## 4-trimethylaminobutyraldehyde dehydrogenase (ALDH9A1) in Bos taurus [Q2KJH9]

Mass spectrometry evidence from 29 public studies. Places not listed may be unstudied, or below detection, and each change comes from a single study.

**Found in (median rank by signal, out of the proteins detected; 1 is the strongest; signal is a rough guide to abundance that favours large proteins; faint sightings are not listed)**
submandibular gland [#51 of 3100 (1 study)]
liver [#26 of 720 (1 study)]
kidney [#92 of 5200 (1 study)]
rumen wall [#61 of 560 (1 study)]
anterior pituitary [#260 of 3800 (1 study)]
testis [#460 of 4400 (1 study)]
arcuate nucleus [#450 of 4300 (1 study)]
cerebral cortex [#320 of 1200 (1 study)]
blood serum [#200 of 400 (1 study)]
oocytes [#320 of 840 (1 study)]
peripheral blood lymphocytes [#490 of 1900 (1 study)]
corpus luteum [#510 of 1700 (1 study)]
vitreous humor [#440 of 1200 (1 study)]
sperm [#570 of 1700 (3 studies, 550 to 610)]
milk somatic cells [#530 of 1500 (1 study)]
rumen epithelium [#780 of 3000 (1 study)]
MDBK cells [#1200 of 3100 (1 study)]
MDBK cells (Bos taurus with Caprine alphaherpesvirus 1) [#1200 of 3100 (1 study)]
granulosa cells [#1500 of 4100 (1 study)]
cumulus cells [#1100 of 2100 (1 study)]
embryo [#1100 of 1700 (1 study)]
endometrial epithelial cells [#1100 of 1700 (1 study)]
myoblasts [#2100 of 4800 (1 study)]

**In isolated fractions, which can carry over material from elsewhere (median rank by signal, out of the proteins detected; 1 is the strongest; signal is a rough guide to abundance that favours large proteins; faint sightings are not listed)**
liver, membranes [#180 of 1000 (1 study)]
vitreous humor, extracellular vesicles [#230 of 970 (1 study)]
blood serum, filter-retained particles [#250 of 1100 (1 study)]
fetal bovine serum, small extracellular vesicles [#240 of 800 (1 study)]
seminal plasma, extracellular vesicles [#480 of 1800 (1 study)]
rod outer segments, membranes [#700 of 2900 (1 study)]
heart, mitochondria [#810 of 3500 (1 study)]

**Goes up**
corpus luteum of German Fleckvieh dairy cows | estrous cycle day 8-12 vs day 5-7 | 1.7× (n=8)
corpus luteum of German Fleckvieh dairy cows | pregnancy month >7 vs month 1-2 | 2.1× (n=8)
small extracellular vesicles isolated by ultracentrifugation from foetal bovine serum | heat inactivation after EV depletion vs no heat inactivation | 2.4× (n=3)
small extracellular vesicles isolated by ultracentrifugation from foetal bovine serum | heat inactivation after EV depletion vs heat inactivation before EV depletion | 2.8× (n=3)
primary bovine myoblast lines derived from skeletal muscle and expanded in culture | conventional differentiation medium vs undifferentiated myoblasts in myoblast medium | 2.4× (n=2)

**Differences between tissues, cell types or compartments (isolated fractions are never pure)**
soluble fraction of lens cortex fiber cells from bovine lenses | outer cortex region 1 vs outer cortex region 2 | 1.6× higher (n=4)
insoluble fraction of lens cortex fiber cells from bovine lenses | outer cortex region 2 vs inner cortex | 1.8× lower (n=4)